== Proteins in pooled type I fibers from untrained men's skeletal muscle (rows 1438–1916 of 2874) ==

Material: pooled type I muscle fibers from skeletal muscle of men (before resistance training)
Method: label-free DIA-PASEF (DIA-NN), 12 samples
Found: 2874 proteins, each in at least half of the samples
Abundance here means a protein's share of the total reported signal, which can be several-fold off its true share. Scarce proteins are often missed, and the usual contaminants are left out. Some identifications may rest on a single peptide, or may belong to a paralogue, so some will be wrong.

AARSD1, Alanyl-tRNA editing protein Aarsd1	47 ppm
BPHL, Serine hydrolase BPHL	47 ppm
EML2, Echinoderm microtubule-associated protein-like 2	47 ppm
METAP2, Methionine aminopeptidase 2	47 ppm
FMC1, Protein FMC1 homolog	47 ppm
FUBP1, Far upstream element-binding protein 1	47 ppm
NUDC, Nuclear migration protein nudC	46 ppm
AARS1, Alanine--tRNA ligase, cytoplasmic	46 ppm
ABCE1, ATP-binding cassette sub-family E member 1	46 ppm
CLPB, Mitochondrial disaggregase	46 ppm
EMD, Emerin	46 ppm
NFU1, NFU1 iron-sulfur cluster scaffold homolog, mitochondrial	46 ppm
VWA8, von Willebrand factor A domain-containing protein 8	46 ppm
ATP6V1G1, V-type proton ATPase subunit G 1	46 ppm
MAT2A, S-adenosylmethionine synthase isoform type-2	46 ppm
TATDN1, Deoxyribonuclease TATDN1	46 ppm
IGHM, Immunoglobulin heavy constant mu	46 ppm
ERP44, Endoplasmic reticulum resident protein 44	45 ppm
SERPINF1, Pigment epithelium-derived factor	45 ppm
SPG7, Mitochondrial inner membrane m-AAA protease component paraplegin	45 ppm
CHP1, Calcineurin B homologous protein 1	45 ppm
ATOX1, Copper transport protein ATOX1	45 ppm
NES, Nestin	45 ppm
CLTB, Clathrin light chain B	45 ppm
IMPA2, Inositol monophosphatase 2	45 ppm
SCRN3, Secernin-3	45 ppm
FN3KRP, Ketosamine-3-kinase	45 ppm
RAB2A, Ras-related protein Rab-2A	45 ppm
MTM1, Myotubularin	45 ppm
UQCC1, Ubiquinol-cytochrome c reductase complex assembly factor 1	45 ppm
PAICS, Bifunctional phosphoribosylaminoimidazole carboxylase/phosphoribosylaminoimidazole succinocarboxamide synthetase	45 ppm
MYCBP, c-Myc-binding protein	45 ppm
AP1B1, AP-1 complex subunit beta-1	45 ppm
PDCD6, Programmed cell death protein 6	45 ppm
CRIP2, Cysteine-rich protein 2	45 ppm
SEPTIN2, Septin-2	45 ppm
ITPA, Inosine triphosphate pyrophosphatase	45 ppm
SCCPDH, Saccharopine dehydrogenase-like oxidoreductase	45 ppm
MAP1LC3B2, Microtubule-associated protein 1 light chain 3 beta 2	45 ppm
RO60, RNA-binding protein RO60	45 ppm
PON2, Serum paraoxonase/arylesterase 2	44 ppm, found in 11 of 12
DARS1, Aspartate--tRNA ligase, cytoplasmic	44 ppm
ATP1B4, Protein ATP1B4	44 ppm
ERAP1, Endoplasmic reticulum aminopeptidase 1	44 ppm
ANXA4, Annexin A4	44 ppm
WDR77, Methylosome protein WDR77	44 ppm
TM9SF2, Transmembrane 9 superfamily member 2	44 ppm, found in 11 of 12
DCAF8, DDB1- and CUL4-associated factor 8	44 ppm
GALT, Galactose-1-phosphate uridylyltransferase	44 ppm
RPL15, Large ribosomal subunit protein eL15	44 ppm
PLG, Plasminogen	43 ppm
STOML2, Stomatin-like protein 2, mitochondrial	43 ppm
ADK, Adenosine kinase	43 ppm
FAM185A, Protein FAM185A	43 ppm
PPP1R9B, Neurabin-2	43 ppm
TIPRL, TIP41-like protein	43 ppm
SERBP1, SERPINE1 mRNA-binding protein 1	43 ppm
RPS13, Small ribosomal subunit protein uS15	43 ppm
ELAVL1, ELAV-like protein 1	43 ppm
MRPS22, Small ribosomal subunit protein mS22	43 ppm
NT5DC1, 5'-nucleotidase domain-containing protein 1	43 ppm
PEBP4, Phosphatidylethanolamine-binding protein 4	43 ppm
MTX1, Metaxin-1	43 ppm
SIAE, Sialate O-acetylesterase	43 ppm
ACSL3, Fatty acid CoA ligase Acsl3	43 ppm
PPT1, Palmitoyl-protein thioesterase 1	43 ppm
RPS19, Small ribosomal subunit protein eS19	43 ppm
PPP2CA, Serine/threonine-protein phosphatase 2A catalytic subunit alpha isoform	43 ppm
PET117, Protein PET117 homolog, mitochondrial	43 ppm
NANS, N-acetylneuraminate-9-phosphate synthase	43 ppm
PPP3R1, Calcineurin subunit B type 1	43 ppm, found in 11 of 12
OSBPL1A, Oxysterol-binding protein-related protein 1	43 ppm
DNAH7, Dynein axonemal heavy chain 7	43 ppm
GLTP, Glycolipid transfer protein	42 ppm
CELF1, CUGBP Elav-like family member 1	42 ppm
CARM1, Histone-arginine methyltransferase CARM1	42 ppm
PTPN11, Tyrosine-protein phosphatase non-receptor type 11	42 ppm
KIAA1217, Sickle tail protein homolog	42 ppm
DSP, Desmoplakin	42 ppm, found in 11 of 12
MAP2K4, Dual specificity mitogen-activated protein kinase kinase 4	42 ppm
MRPS27, Small ribosomal subunit protein mS27	42 ppm
CAVIN2, Caveolae-associated protein 2	42 ppm
ITIH2, Inter-alpha-trypsin inhibitor heavy chain H2	42 ppm
SNRPE, Small nuclear ribonucleoprotein E	42 ppm
COPZ1, Coatomer subunit zeta-1	42 ppm
IGHG4, Immunoglobulin heavy constant gamma 4	42 ppm
VPS29, Vacuolar protein sorting-associated protein 29	42 ppm
LNPK, Endoplasmic reticulum junction formation protein lunapark	42 ppm
HARS2, Histidine--tRNA ligase, mitochondrial	42 ppm
CYFIP1, Cytoplasmic FMR1-interacting protein 1	42 ppm
LAMA4, Laminin subunit alpha-4	42 ppm
DCTN1, Dynactin subunit 1	42 ppm
IL18, Interleukin-18	41 ppm, found in 11 of 12
YWHAQ, 14-3-3 protein theta	41 ppm
SGCD, Delta-sarcoglycan	41 ppm
YWHAH, 14-3-3 protein eta	41 ppm
PPID, Peptidyl-prolyl cis-trans isomerase D	41 ppm, found in 11 of 12
GALM, Galactose mutarotase	41 ppm
DDX19A, ATP-dependent RNA helicase DDX19A	41 ppm
AS3MT, Arsenite methyltransferase	41 ppm
RPL12, Large ribosomal subunit protein uL11	41 ppm
GAA, Lysosomal alpha-glucosidase	41 ppm
CST3, Cystatin-C	41 ppm, found in 11 of 12
PRKAG1, 5'-AMP-activated protein kinase subunit gamma-1	41 ppm
VPS35, Vacuolar protein sorting-associated protein 35	41 ppm
KTN1, Kinectin	41 ppm
DCUN1D2, DCN1-like protein 2	41 ppm
THAP4, Peroxynitrite isomerase THAP4	41 ppm
TMED7, Transmembrane emp24 domain-containing protein 7	41 ppm
ARL1, ADP-ribosylation factor-like protein 1	41 ppm
MOGS, Mannosyl-oligosaccharide glucosidase	41 ppm
ILK, Scaffold protein ILK	41 ppm
GNPDA1, Glucosamine-6-phosphate deaminase 1	41 ppm
GPD2, Glycerol-3-phosphate dehydrogenase, mitochondrial	40 ppm
RBBP7, Histone-binding protein RBBP7	40 ppm
NEK7, Serine/threonine-protein kinase Nek7	40 ppm
PACSIN2, Protein kinase C and casein kinase substrate in neurons protein 2	40 ppm
PAIP1, Polyadenylate-binding protein-interacting protein 1	40 ppm, found in 10 of 12
ABHD10, Palmitoyl-protein thioesterase ABHD10, mitochondrial	40 ppm
FUS, RNA-binding protein FUS	40 ppm
BST2, Bone marrow stromal antigen 2	40 ppm
SSR4, Translocon-associated protein subunit delta	40 ppm
EIF3B, Eukaryotic translation initiation factor 3 subunit B	40 ppm
PCYT1A, Choline-phosphate cytidylyltransferase A	40 ppm
EIF2B5, Translation initiation factor eIF2B subunit epsilon	40 ppm
ECHDC1, Ethylmalonyl-CoA decarboxylase	39 ppm
POLDIP2, Polymerase delta-interacting protein 2	39 ppm
MARS1, Methionine--tRNA ligase, cytoplasmic	39 ppm
LAMTOR3, Ragulator complex protein LAMTOR3	39 ppm
RTN4IP1, NAD(P)H oxidoreductase RTN4IP1, mitochondrial	39 ppm
MRPL44, Large ribosomal subunit protein mL44	39 ppm
SESN1, Sestrin-1	39 ppm
PTPN23, Tyrosine-protein phosphatase non-receptor type 23	39 ppm, found in 11 of 12
PLIN2, Perilipin-2	39 ppm
PPIL1, Peptidyl-prolyl cis-trans isomerase-like 1	39 ppm
EML1, Echinoderm microtubule-associated protein-like 1	39 ppm
PFDN5, Prefoldin subunit 5	39 ppm
FAM136A, Protein FAM136A	39 ppm
A1BG, Alpha-1B-glycoprotein	39 ppm
SFPQ, Splicing factor, proline- and glutamine-rich	39 ppm
EHBP1L1, EH domain-binding protein 1-like protein 1	39 ppm
RWDD1, RWD domain-containing protein 1	39 ppm
HERC4, Probable E3 ubiquitin-protein ligase HERC4	39 ppm
UBA3, NEDD8-activating enzyme E1 catalytic subunit	39 ppm
ARMC1, Armadillo repeat-containing protein 1	39 ppm
ARG1, Arginase-1	39 ppm
RANBP1, Ran-specific GTPase-activating protein	39 ppm
RPS14, Small ribosomal subunit protein uS11	39 ppm
GFER, FAD-linked sulfhydryl oxidase ALR	39 ppm
TMT1A, Thiol S-methyltransferase TMT1A	39 ppm
S100A16, Protein S100-A16	39 ppm
SNX5, Sorting nexin-5	39 ppm
DDX19B, ATP-dependent RNA helicase DDX19B	39 ppm
OSBP, Oxysterol-binding protein 1	38 ppm
SLC2A1, Solute carrier family 2, facilitated glucose transporter member 1	38 ppm
JPH1, Junctophilin-1	38 ppm
RPL17, Large ribosomal subunit protein uL22	38 ppm
PRMT5, Protein arginine N-methyltransferase 5	38 ppm
COMTD1, Catechol O-methyltransferase domain-containing protein 1	38 ppm
SMS, Spermine synthase	38 ppm
HPRT1, Hypoxanthine-guanine phosphoribosyltransferase	38 ppm
FBN1, Fibrillin-1	38 ppm, found in 11 of 12
GPHN, Gephyrin	38 ppm
FASTKD2, FAST kinase domain-containing protein 2, mitochondrial	38 ppm
PPP2R5A, Serine/threonine-protein phosphatase 2A 56 kDa regulatory subunit alpha isoform	38 ppm
BTF3L4, Transcription factor BTF3 homolog 4	38 ppm, found in 11 of 12
PKIA, cAMP-dependent protein kinase inhibitor alpha	37 ppm
EIF3I, Eukaryotic translation initiation factor 3 subunit I	37 ppm
LPIN1, Phosphatidate phosphatase LPIN1	37 ppm
BCAM, Basal cell adhesion molecule	37 ppm
RETREG1, Reticulophagy regulator 1	37 ppm
TKFC, Triokinase/FMN cyclase	37 ppm
SLC2A4, Solute carrier family 2, facilitated glucose transporter member 4	37 ppm
GPT2, Alanine aminotransferase 2	37 ppm
TBCC, Tubulin-specific chaperone C	37 ppm
BAG2, BAG family molecular chaperone regulator 2	37 ppm
NPLOC4, Nuclear protein localization protein 4 homolog	37 ppm
XRCC5, X-ray repair cross-complementing protein 5	37 ppm
CPTP, Ceramide-1-phosphate transfer protein	37 ppm
HSPH1, Heat shock protein 105 kDa	37 ppm
NRDC, Nardilysin	37 ppm, found in 11 of 12
H2BC20P, Putative histone H2B type 2-C	37 ppm, found in 11 of 12
CCDC51, Mitochondrial potassium channel	37 ppm
ACSS2, Acetyl-coenzyme A synthetase, cytoplasmic	37 ppm
SUN1, SUN domain-containing protein 1	37 ppm
THNSL1, Threonine synthase-like 1	37 ppm
PDE12, 2',5'-phosphodiesterase 12	37 ppm
GLG1, Golgi apparatus protein 1	37 ppm
SGTA, Small glutamine-rich tetratricopeptide repeat-containing protein alpha	37 ppm
TIMM8B, Mitochondrial import inner membrane translocase subunit Tim8 B	37 ppm
MRPS7, Small ribosomal subunit protein uS7m	37 ppm
NCLN, BOS complex subunit NCLN	37 ppm
LIMCH1, LIM and calponin homology domains-containing protein 1	37 ppm
ERO1A, ERO1-like protein alpha	37 ppm
CYGB, Cytoglobin	37 ppm
RPL11, Large ribosomal subunit protein uL5	37 ppm
ABCB7, Iron-sulfur clusters transporter ABCB7, mitochondrial	37 ppm
MAGT1, Dolichyl-diphosphooligosaccharide--protein glycosyltransferase subunit MAGT1	36 ppm, found in 10 of 12
H1-0, Histone H1.0	36 ppm
KLHL31, Kelch-like protein 31	36 ppm
RRAD, GTP-binding protein RAD	36 ppm
CNN3, Calponin-3	36 ppm
EIF3F, Eukaryotic translation initiation factor 3 subunit F	36 ppm
RNF123, E3 ubiquitin-protein ligase RNF123	36 ppm
RPL6, Large ribosomal subunit protein eL6	36 ppm
NAPRT, Nicotinate phosphoribosyltransferase	36 ppm
STAT1, Signal transducer and activator of transcription 1-alpha/beta	36 ppm
CAV2, Caveolin-2	36 ppm
HGH1, Protein HGH1 homolog	36 ppm
CDC37, Hsp90 co-chaperone Cdc37	36 ppm
DDX6, Probable ATP-dependent RNA helicase DDX6	36 ppm
SRSF4, Serine/arginine-rich splicing factor 4	36 ppm
PAK2, Serine/threonine-protein kinase PAK 2	36 ppm
RTN3, Reticulon-3	36 ppm
CDK5, Cyclin-dependent kinase 5	36 ppm
EDF1, Endothelial differentiation-related factor 1	36 ppm
VPS26A, Vacuolar protein sorting-associated protein 26A	36 ppm
CENPV, Centromere protein V	36 ppm
PRKAR1B, cAMP-dependent protein kinase type I-beta regulatory subunit	36 ppm, found in 10 of 12
LPP, Lipoma-preferred partner	36 ppm
PRPSAP2, Phosphoribosyl pyrophosphate synthase-associated protein 2	35 ppm
NOMO3, BOS complex subunit NOMO3	35 ppm
MRPL4, Large ribosomal subunit protein uL4m	35 ppm
SIRT2, NAD-dependent protein deacetylase sirtuin-2	35 ppm
ALDH1A2, Retinal dehydrogenase 2	35 ppm, found in 9 of 12
MAPRE1, Microtubule-associated protein RP/EB family member 1	35 ppm
LASP1, LIM and SH3 domain protein 1	35 ppm
MRPL13, Large ribosomal subunit protein uL13m	35 ppm
HARS1, Histidine--tRNA ligase, cytoplasmic	35 ppm
S100A6, Protein S100-A6	35 ppm
GNB1, Guanine nucleotide-binding protein G(I)/G(S)/G(T) subunit beta-1	35 ppm
NDUFAF5, Arginine-hydroxylase NDUFAF5, mitochondrial	35 ppm
FAM114A2, Protein FAM114A2	35 ppm
EIF2S1, Eukaryotic translation initiation factor 2 subunit 1	35 ppm
TKT, Transketolase	35 ppm
GLRX, Glutaredoxin-1	35 ppm
CLPP, ATP-dependent Clp protease proteolytic subunit, mitochondrial	35 ppm
NUDCD2, NudC domain-containing protein 2	35 ppm
USP9X, Ubiquitin carboxyl-terminal hydrolase 9X	34 ppm
RCN1, Reticulocalbin-1	34 ppm
CCT6A, T-complex protein 1 subunit zeta	34 ppm
TBC1D17, TBC1 domain family member 17	34 ppm
COPE, Coatomer subunit epsilon	34 ppm, found in 11 of 12
AUH, Methylglutaconyl-CoA hydratase, mitochondrial	34 ppm
RPS27, Small ribosomal subunit protein eS27	34 ppm
GNA11, Guanine nucleotide-binding protein subunit alpha-11	34 ppm
RCN2, Reticulocalbin-2	34 ppm
VARS1, Valine--tRNA ligase	34 ppm
NOS1, Nitric oxide synthase 1	34 ppm
TLN2, Talin-2	34 ppm
SHMT2, Serine hydroxymethyltransferase, mitochondrial	34 ppm
APMAP, Adipocyte plasma membrane-associated protein	34 ppm, found in 11 of 12
PITPNB, Phosphatidylinositol transfer protein beta isoform	34 ppm
SARS1, Serine--tRNA ligase, cytoplasmic	34 ppm
AHCYL2, Adenosylhomocysteinase 3	34 ppm
RANBP2, E3 SUMO-protein ligase RanBP2	34 ppm, found in 10 of 12
TIMM10, Mitochondrial import inner membrane translocase subunit Tim10	34 ppm
TFG, Protein TFG	34 ppm
SND1, Staphylococcal nuclease domain-containing protein 1	34 ppm
RABGGTA, Geranylgeranyl transferase type-2 subunit alpha	34 ppm
IST1, IST1 homolog	34 ppm
SSB, Lupus La protein	34 ppm
COX20, Cytochrome c oxidase assembly protein COX20, mitochondrial	34 ppm
CAP1, Adenylyl cyclase-associated protein 1	33 ppm
JPT1, Jupiter microtubule associated homolog 1	33 ppm
IGKV2-28, Immunoglobulin kappa variable 2-28	33 ppm
ATP1A1, Sodium/potassium-transporting ATPase subunit alpha-1	33 ppm
GPX3, Glutathione peroxidase 3	33 ppm
DYNC1LI1, Cytoplasmic dynein 1 light intermediate chain 1	33 ppm
RPL14, Large ribosomal subunit protein eL14	33 ppm, found in 11 of 12
MSRA, Mitochondrial peptide methionine sulfoxide reductase	33 ppm, found in 11 of 12
LRRFIP1, Leucine-rich repeat flightless-interacting protein 1	33 ppm
SYNC, Syncoilin	33 ppm
LARS1, Leucine--tRNA ligase, cytoplasmic	33 ppm
SH3BGRL3, SH3 domain-binding glutamic acid-rich-like protein 3	33 ppm
PPIH, Peptidyl-prolyl cis-trans isomerase H	33 ppm
MRPL39, Large ribosomal subunit protein mL39	33 ppm
MRPS18B, Small ribosomal subunit protein mS40	33 ppm, found in 11 of 12
MEMO1, Protein MEMO1	33 ppm
PGM2L1, Glucose 1,6-bisphosphate synthase	33 ppm
MGLL, Monoglyceride lipase	33 ppm
TMED1, Transmembrane emp24 domain-containing protein 1	33 ppm
ENY2, Transcription and mRNA export factor ENY2	33 ppm
RPL38, Large ribosomal subunit protein eL38	33 ppm
TMEM223, Transmembrane protein 223	33 ppm
EIF3D, Eukaryotic translation initiation factor 3 subunit D	33 ppm
MRPL37, Large ribosomal subunit protein mL37	33 ppm
DSTN, Destrin	33 ppm
DYNC1I2, Cytoplasmic dynein 1 intermediate chain 2	33 ppm
C4BPA, C4b-binding protein alpha chain	33 ppm
SEC23A, Protein transport protein Sec23A	33 ppm
RPL26L1, Ribosomal protein uL24-like	33 ppm
EIF3J, Eukaryotic translation initiation factor 3 subunit J	32 ppm
BCKDHB, 2-oxoisovalerate dehydrogenase subunit beta, mitochondrial	32 ppm
ARCN1, Coatomer subunit delta	32 ppm
SETD7, Histone-lysine N-methyltransferase SETD7	32 ppm
NUCB1, Nucleobindin-1	32 ppm
CTBP1, C-terminal-binding protein 1	32 ppm
SCN1B, Sodium channel regulatory subunit beta-1	32 ppm, found in 11 of 12
SFXN1, Sideroflexin-1	32 ppm, found in 11 of 12
CTSG, Cathepsin G	32 ppm
SCARB2, Lysosome membrane protein 2	32 ppm
LMOD2, Leiomodin-2	32 ppm
MFAP5, Microfibrillar-associated protein 5	32 ppm
HNRNPUL2, Heterogeneous nuclear ribonucleoprotein U-like protein 2	32 ppm
NARS2, Asparaginyl-tRNA synthetase	32 ppm, found in 10 of 12
H3-3A, Histone H3.3	32 ppm
OPTN, Optineurin	32 ppm
LRRC40, Leucine-rich repeat-containing protein 40	32 ppm, found in 10 of 12
MAP2K3, Dual specificity mitogen-activated protein kinase kinase 3	32 ppm
EIF3G, Eukaryotic translation initiation factor 3 subunit G	32 ppm
NCSTN, Nicastrin	32 ppm
MYG1, MYG1 exonuclease	32 ppm
LSM1, U6 snRNA-associated Sm-like protein LSm1	32 ppm
CARS2, Probable cysteine--tRNA ligase, mitochondrial	32 ppm
RPS27L, Ribosomal protein eS27-like	32 ppm
SCFD2, Sec1 family domain-containing protein 2	32 ppm
GCN1, Stalled ribosome sensor GCN1	32 ppm
SPAG9, C-Jun-amino-terminal kinase-interacting protein 4	32 ppm
KLC1, Kinesin light chain 1	31 ppm
HYPK, Huntingtin-interacting protein K	31 ppm
TSG101, Tumor susceptibility gene 101 protein	31 ppm
H2AZ1, Histone H2A.Z	31 ppm
ITIH1, Inter-alpha-trypsin inhibitor heavy chain H1	31 ppm
C8orf82, UPF0598 protein C8orf82	31 ppm
COA7, Cytochrome c oxidase assembly factor 7	31 ppm
DCAF6, DDB1- and CUL4-associated factor 6	31 ppm
TNXB, Tenascin-X	31 ppm
CD44, CD44 antigen	31 ppm
PPM1B, Protein phosphatase 1B	31 ppm
ARF6, ADP-ribosylation factor 6	31 ppm, found in 10 of 12
IPO7, Importin-7	31 ppm
AP2A2, AP-2 complex subunit alpha-2	31 ppm
ERI3, ERI1 exoribonuclease 3	31 ppm
FKBP4, Peptidyl-prolyl cis-trans isomerase FKBP4	31 ppm
ACE, Angiotensin-converting enzyme	31 ppm, found in 10 of 12
MPP1, 55 kDa erythrocyte membrane protein	31 ppm
SNX2, Sorting nexin-2	31 ppm
PMVK, Phosphomevalonate kinase	31 ppm
UFM1, Ubiquitin-fold modifier 1	31 ppm
VAT1, Synaptic vesicle membrane protein VAT-1 homolog	31 ppm
HOMER2, Homer protein homolog 2	31 ppm
DTYMK, Thymidylate kinase	30 ppm
RPL10, Large ribosomal subunit protein uL16	30 ppm
UQCC6, Ubiquinol-cytochrome c reductase complex assembly factor 6	30 ppm
C9, Complement component C9	30 ppm, found in 11 of 12
TOMM40, Mitochondrial import receptor subunit TOM40 homolog	30 ppm
PITPNA, Phosphatidylinositol transfer protein alpha isoform	30 ppm
MLYCD, Malonyl-CoA decarboxylase, mitochondrial	30 ppm
MMAB, Corrinoid adenosyltransferase MMAB	30 ppm
NIPSNAP3A, Protein NipSnap homolog 3A	30 ppm, found in 11 of 12
DTNA, Dystrobrevin alpha	30 ppm
TFRC, Transferrin receptor protein 1	30 ppm
ASPN, Asporin	30 ppm
ATP2B1, Plasma membrane calcium-transporting ATPase 1	30 ppm
ACTR2, Actin-related protein 2	30 ppm
EZR, Ezrin	30 ppm
HTRA2, Serine protease HTRA2, mitochondrial	30 ppm
UFD1, Ubiquitin recognition factor in ER-associated degradation protein 1	30 ppm
ATPAF1, ATP synthase mitochondrial F1 complex assembly factor 1	30 ppm
RPS26, Small ribosomal subunit protein eS26	30 ppm
SF3B2, Splicing factor 3B subunit 2	30 ppm
RABGEF1, Rab5 GDP/GTP exchange factor	30 ppm, found in 9 of 12
SDR39U1, Epimerase family protein SDR39U1	30 ppm
PRMT1, Protein arginine N-methyltransferase 1	30 ppm
HMOX2, Heme oxygenase 2	30 ppm
MRPL46, Large ribosomal subunit protein mL46	30 ppm
SEC23IP, SEC23-interacting protein	30 ppm
ALPK3, Alpha-protein kinase 3	30 ppm
SYNE2, Nesprin-2	30 ppm
MMRN2, Multimerin-2	30 ppm
TOM1L2, TOM1-like protein 2	30 ppm
CRADD, Death domain-containing protein CRADD	30 ppm
HSPA12B, Heat shock 70 kDa protein 12B	30 ppm
SULT1A3, Sulfotransferase 1A3	30 ppm
LSM8, U6 snRNA-associated Sm-like protein LSm8	30 ppm
PAM16, Mitochondrial import inner membrane translocase subunit TIM16	29 ppm
NOP14, Nucleolar protein 14	29 ppm, found in 10 of 12
RPN2, Dolichyl-diphosphooligosaccharide--protein glycosyltransferase subunit 2	29 ppm
UROD, Uroporphyrinogen decarboxylase	29 ppm
RPL4, Large ribosomal subunit protein uL4	29 ppm
PYGL, Glycogen phosphorylase, liver form	29 ppm, found in 11 of 12
NDUFAF4, NADH dehydrogenase [ubiquinone] 1 alpha subcomplex assembly factor 4	29 ppm
DAD1, Dolichyl-diphosphooligosaccharide--protein glycosyltransferase subunit DAD1	29 ppm
MRRF, Ribosome-recycling factor, mitochondrial	29 ppm, found in 10 of 12
CLEC3B, Tetranectin	29 ppm
MRI1, Methylthioribose-1-phosphate isomerase	29 ppm
CFB, Complement factor B	29 ppm
JAGN1, Protein jagunal homolog 1	29 ppm
ZBTB8OS, Protein archease	29 ppm, found in 11 of 12
CDC34, Ubiquitin-conjugating enzyme E2 R1	29 ppm
EMC4, ER membrane protein complex subunit 4	29 ppm
NFS1, Cysteine desulfurase	29 ppm
RPS2, Small ribosomal subunit protein uS5	29 ppm
MRPS30, Large ribosomal subunit protein mL65	29 ppm
AGK, Acylglycerol kinase, mitochondrial	29 ppm
APOE, Apolipoprotein E	29 ppm, found in 11 of 12
TMEM65, Transmembrane protein 65	29 ppm
MFN2, Mitofusin-2	29 ppm
RPL18A, Large ribosomal subunit protein eL20	29 ppm
S100A11, Protein S100-A11	29 ppm
ATP6V1E1, V-type proton ATPase subunit E 1	29 ppm
SUMO2, Small ubiquitin-related modifier 2	29 ppm, found in 10 of 12
QRSL1, Glutamyl-tRNA(Gln) amidotransferase subunit A, mitochondrial	29 ppm
NUDT2, Bis(5'-nucleosyl)-tetraphosphatase [asymmetrical]	28 ppm
COA6, Cytochrome c oxidase assembly factor 6 homolog	28 ppm
DERA, Deoxyribose-phosphate aldolase	28 ppm
TMEM14C, Transmembrane protein 14C	28 ppm
RPS7, Small ribosomal subunit protein eS7	28 ppm, found in 11 of 12
MRPL48, Large ribosomal subunit protein mL48	28 ppm
SRSF1, Serine/arginine-rich splicing factor 1	28 ppm
AMBP, Protein AMBP	28 ppm
AP2S1, AP-2 complex subunit sigma	28 ppm, found in 11 of 12
COPA, Coatomer subunit alpha	28 ppm
LANCL2, LanC-like protein 2	28 ppm
FITM1, Fat storage-inducing transmembrane protein 1	28 ppm
TBRG4, FAST kinase domain-containing protein 4	28 ppm
SH3GLB2, Endophilin-B2	28 ppm
CREG1, Protein CREG1	28 ppm
MT-CO3, Cytochrome c oxidase subunit 3	28 ppm
MTIF2, Translation initiation factor IF-2, mitochondrial	28 ppm, found in 11 of 12
MKRN2, E3 ubiquitin-protein ligase makorin-2	28 ppm
CMA1, Chymase	28 ppm
YIPF3, Protein YIPF3	28 ppm, found in 11 of 12
SUB1, Activated RNA polymerase II transcriptional coactivator p15	28 ppm, found in 11 of 12
PDXK, Pyridoxal kinase	28 ppm
SET, Protein SET	28 ppm
SLK, STE20-like serine/threonine-protein kinase	28 ppm, found in 11 of 12
XPO1, Exportin-1	28 ppm
SEC13, Protein SEC13 homolog	27 ppm
TBCA, Tubulin-specific chaperone A	27 ppm
ISOC1, Isochorismatase domain-containing protein 1	27 ppm
MAPKAPK2, MAP kinase-activated protein kinase 2	27 ppm
RPRD1B, Regulation of nuclear pre-mRNA domain-containing protein 1B	27 ppm, found in 11 of 12
IARS1, Isoleucine--tRNA ligase, cytoplasmic	27 ppm
SARNP, SAP domain-containing ribonucleoprotein	27 ppm
VPS36, Vacuolar protein-sorting-associated protein 36	27 ppm, found in 11 of 12
TRIAP1, TP53-regulated inhibitor of apoptosis 1	27 ppm
NEU3, Sialidase-3	27 ppm, found in 11 of 12
ROCK1, Rho-associated protein kinase 1	27 ppm
KHSRP, Far upstream element-binding protein 2	27 ppm
ATP6V1B2, V-type proton ATPase subunit B, brain isoform	27 ppm
PREPL, Prolyl endopeptidase-like	27 ppm
PELO, Protein pelota homolog	27 ppm
DCPS, m7GpppX diphosphatase	27 ppm
CDC37L1, Hsp90 co-chaperone Cdc37-like 1	27 ppm, found in 10 of 12
TECR, Very-long-chain enoyl-CoA reductase	27 ppm
EEA1, Early endosome antigen 1	27 ppm
RPS17, Small ribosomal subunit protein eS17	27 ppm
RASA3, Ras GTPase-activating protein 3	27 ppm, found in 11 of 12
YKT6, Synaptobrevin homolog YKT6	27 ppm, found in 9 of 12
DAZAP1, DAZ-associated protein 1	27 ppm
EHD4, EH domain-containing protein 4	27 ppm
AHSA1, Activator of 90 kDa heat shock protein ATPase homolog 1	27 ppm
SPARC, SPARC	27 ppm
SLC16A1, Monocarboxylate transporter 1	27 ppm
RPL13, Large ribosomal subunit protein eL13	27 ppm
GUSB, Beta-glucuronidase	27 ppm
SF3B3, Splicing factor 3B subunit 3	27 ppm
TTLL12, Tubulin--tyrosine ligase-like protein 12	27 ppm
RPA1, Replication protein A 70 kDa DNA-binding subunit	27 ppm
PALLD, Palladin	27 ppm
TNPO1, Transportin-1	26 ppm
METTL26, Methyltransferase-like 26	26 ppm
ARID4A, AT-rich interactive domain-containing protein 4A	26 ppm
SKIC8, Superkiller complex protein 8	26 ppm
MAVS, Mitochondrial antiviral-signaling protein	26 ppm
ACSS3, Acyl-CoA synthetase short-chain family member 3, mitochondrial	26 ppm
LRPAP1, Alpha-2-macroglobulin receptor-associated protein	26 ppm
APEX1, DNA repair nuclease/redox regulator APEX1	26 ppm
AKAP1, A-kinase anchor protein 1, mitochondrial	26 ppm
BCCIP, BRCA2 and CDKN1A-interacting protein	26 ppm
HNRNPC, Heterogeneous nuclear ribonucleoproteins C1/C2	26 ppm
AP2M1, AP-2 complex subunit mu	26 ppm
ITGB1BP2, Integrin beta-1-binding protein 2	26 ppm
PRKRA, Interferon-inducible double-stranded RNA-dependent protein kinase activator A	26 ppm
SURF4, Surfeit locus protein 4	26 ppm, found in 11 of 12
FKBP5, Peptidyl-prolyl cis-trans isomerase FKBP5	26 ppm
HNRNPF, Heterogeneous nuclear ribonucleoprotein F	26 ppm